Title: Saccharomyces cerevisiae DPP1 Diacylglycerol pyrophosphate phosphatase 1 [Q05521]

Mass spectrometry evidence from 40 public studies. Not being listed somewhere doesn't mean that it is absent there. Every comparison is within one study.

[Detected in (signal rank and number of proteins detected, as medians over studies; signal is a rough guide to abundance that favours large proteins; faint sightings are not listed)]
  cultured cells [rank 1900 of 3800 (33 studies, middle half 1600 to 2500)]

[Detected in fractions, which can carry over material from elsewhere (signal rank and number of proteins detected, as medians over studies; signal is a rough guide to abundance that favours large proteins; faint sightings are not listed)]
  cultured cells, vacuolar membrane [rank 93 of 2600 (1 study)]
  cultured cells, ER membranes, Elo3 immunoisolation [rank 180 of 2100 (1 study)]
  cultured cells, ER membranes, Rtn1 immunoisolation [rank 200 of 2300 (1 study)]
  cultured cells, carbonate-washed membranes [rank 360 of 2900 (1 study)]
  cultured cells, 12,000 g pellet [rank 880 of 3600 (1 study)]
  cultured cells, 24,000 g pellet [rank 870 of 3400 (1 study)]
  cultured cells, crude membranes [rank 970 of 3500 (1 study)]
  cultured cells, 6,000 g pellet [rank 1200 of 4000 (1 study)]

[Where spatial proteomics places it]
  vacuole [yeast cells]

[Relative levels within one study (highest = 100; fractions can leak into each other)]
  fractions of cultured cells: carbonate-washed membranes 100, ER membranes, Rtn1 immunoisolation 49, crude membranes 38, whole 9
  fractions of cultured cells: 12,000 g pellet 100, 6,000 g pellet 97, 24,000 g pellet 95, 3,000 g pellet 37, down to 78,000 g pellet 30

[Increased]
  Saccharomyces cerevisiae chemostat cultures at dilution rate 0.2 per hour; nitrogen limitation (C/N 30) vs carbon limitation: 1.3x (n=2)
  Saccharomyces cerevisiae cells; ethanol vs glucose as carbon source, wild type: 1.7x (n=4)

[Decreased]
  Saccharomyces cerevisiae cells; 42 °C for 60 min vs 25 °C, Hsf1-depleted Msn2/4-deleted cells: 3.2x (n=3)
  Saccharomyces cerevisiae W303-derived yeast cells; pho81 deletion vs wild type, both under phosphate starvation: 1.8x (n=3)
  Saccharomyces cerevisiae W303-derived yeast cells; atg13 pho81 double deletion vs wild type, both under phosphate starvation: 1.6x (n=3)
  Saccharomyces cerevisiae W303-derived yeast cells; atg13 pho81 double deletion vs wild type, both under nitrogen starvation: 1.9x (n=3)
  clarified lysate of Saccharomyces cerevisiae BY4742 cells from log-phase culture; desiccated and rehydrated soluble fraction vs total lysate: 4.7x (n=3)

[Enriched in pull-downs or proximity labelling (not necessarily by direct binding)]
  anti-ALFA pull-downs from Saccharomyces cerevisiae cells; ALFA-tagged Lcb1 lacking transmembrane helix 1 pull-down vs untagged control pull-down: 2.9x (n=3)

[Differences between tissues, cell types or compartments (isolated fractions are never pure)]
  Saccharomyces cerevisiae cells expressing Elo3 bait grown in SCD complete medium; Elo3-isolated ER membranes vs whole cell lysate: 15x higher (n=3)
  Saccharomyces cerevisiae cells expressing Rtn1 bait grown in SCD complete medium; Rtn1-isolated ER membranes vs whole cell lysate: 15x higher (n=3)

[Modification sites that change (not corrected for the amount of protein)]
  S285 phosphorylation (Q05521): W303 Saccharomyces cerevisiae cells synchronized in G1 with alpha factor and released; nocodazole mitotic arrest (90 min) vs early S-phase (30 min) after release from G1: 1.5x lower (n=3)
  S285 phosphorylation (Q05521): Saccharomyces cerevisiae cells grown in SD medium; 8 days of starvation vs exponential growth, both untreated: 2x lower (n=3)